# Rattus norvegicus Appl1, Adaptor protein, phosphotyrosine interacting with PH domain and leucine zipper 1

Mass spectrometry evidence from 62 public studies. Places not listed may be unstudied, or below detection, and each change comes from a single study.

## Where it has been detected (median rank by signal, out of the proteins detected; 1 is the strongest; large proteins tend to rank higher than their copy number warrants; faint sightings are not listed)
- neurointermediate lobe of pituitary; no. 920 of 7400 (2 studies, 600 to 1200)
- visual cortex; no. 490 of 1900 (1 study)
- frontal cortex; no. 880 of 5800 (2 studies, 820 to 940)
- brain; no. 710 of 3300 (3 studies, 670 to 1200)
- medial amygdala; no. 850 of 4500 (1 study)
- cerebral cortex; no. 950 of 3900 (1 study)
- lung; no. 1300 of 7600 (2 studies, 820 to 1800)
- hippocampus; no. 1000 of 4200 (10 studies, middle half 970 to 1100)
- nucleus accumbens; no. 1300 of 5900 (2 studies, 610 to 1900)
- trigeminal ganglion; no. 1300 of 4800 (1 study)
- cerebellum molecular layer; no. 1400 of 5100 (1 study)
- neocortex; no. 1100 of 3300 (1 study)
- medial prefrontal cortex; no. 1300 of 4500 (1 study)
- thymus; no. 1200 of 3800 (1 study)
- primitive heart tube; no. 1800 of 7100 (1 study)
- INS-1E cells; no. 1800 of 6300 (2 studies, 1700 to 1900)
- cerebellar white matter; no. 1600 of 4900 (1 study)
- left atrium; no. 1700 of 5600 (1 study)
- glomerulus; no. 1800 of 6200 (1 study)
- cultured neuronal cells; no. 1800 of 6300 (1 study)
- ovary; no. 1100 of 2300 (1 study)
- oligodendrocyte precursor cells; no. 1400 of 3400 (1 study)
- left ventricle; no. 1800 of 5400 (1 study)
- PC12 cells; no. 1500 of 3700 (2 studies, 1100 to 1800)
- cardiac fibroblasts; no. 1300 of 2800 (1 study)
- right atrium; no. 1800 of 5700 (1 study)
- right ventricle; no. 1800 of 5300 (1 study)
- kidney; no. 1900 of 6200 (2 studies, 1500 to 2400)
- heart primordium; no. 2100 of 7200 (1 study)
- spinal cord; no. 2100 of 6700 (2 studies, 1600 to 2600)
- kidney tubules; no. 2000 of 5900 (1 study)
- bone marrow mesenchymal stromal cells; no. 2200 of 7300 (1 study)
- cortical neurons; no. 1800 of 4700 (1 study)
- submandibular gland; no. 1800 of 4700 (1 study)
- NR8383 cells; no. 2200 of 6000 (1 study)
- heart; no. 1900 of 4600 (5 studies, 1900 to 2200)
- cochlea; no. 1300 of 2000 (1 study)
- spermatocytes; no. 2000 of 4300 (1 study)
- prostate; no. 1900 of 3900 (1 study)
- Sertoli cells; no. 2100 of 4400 (1 study)
- spermatids; no. 2000 of 4200 (1 study)
- liver; no. 2500 of 5900 (2 studies, 2300 to 2700)
- cardiomyocytes; no. 2200 of 4000 (3 studies, 1400 to 2400)
- RCS cells; no. 2000 of 3400 (1 study)
- heart left ventricle; no. 2100 of 3600 (2 studies, 1800 to 2400)
- R28 cells; no. 2400 of 4200 (1 study)
- astrocytes; no. 2400 of 3700 (1 study)
- skeletal muscle; no. 2400 of 3400 (1 study)
- testis; no. 3100 of 5600 (1 study)

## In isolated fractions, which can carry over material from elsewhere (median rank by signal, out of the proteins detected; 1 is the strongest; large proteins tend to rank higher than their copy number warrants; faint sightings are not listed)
- INS-1E cells, cytoplasm; no. 960 of 6800 (1 study)
- hippocampus, synaptoneurosomes; no. 810 of 3800 (1 study)
- frontal cortex, synaptosomes; no. 1200 of 6700 (1 study)

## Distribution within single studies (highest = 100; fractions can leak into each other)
- lung 100, kidney 72, skeletal muscle 60, testis 48
- fractions of INS-1E cells: cytoplasm 100, whole 39, nucleus 3, membranes 2

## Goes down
- angiotumoroid (tumor cells plus microvascular fragments) vs tumor cell spheroid [angiotumoroids of primary rat breast tumor cells co-cultured with adipose-derived microvascular fragments in low-attachment culture vs spheroids of primary rat breast tumor cells grown in low-attachment culture]: 1.9-fold (n=4)

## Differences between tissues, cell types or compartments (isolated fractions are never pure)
- cytoplasm vs total lysate [Rattus norvegicus INS-1E cells]: 2-fold higher (n=3)
- membrane fraction vs total lysate [Rattus norvegicus INS-1E cells]: 26-fold lower (n=3)
- nucleus vs total lysate [Rattus norvegicus INS-1E cells]: 16-fold lower (n=3)

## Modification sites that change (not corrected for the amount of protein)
- S365 phosphorylation (D3ZWA8): DNP vs untreated [differentiated rat L6 myotubes]: 1.9-fold lower (n=4)
- S365 phosphorylation (D3ZWA8): hyperosmotic stress vs untreated [differentiated rat L6 myotubes]: 1.8-fold lower (n=3)
- T363 phosphorylation (D3ZWA8): DNP vs untreated [differentiated rat L6 myotubes]: 1.8-fold lower (n=4)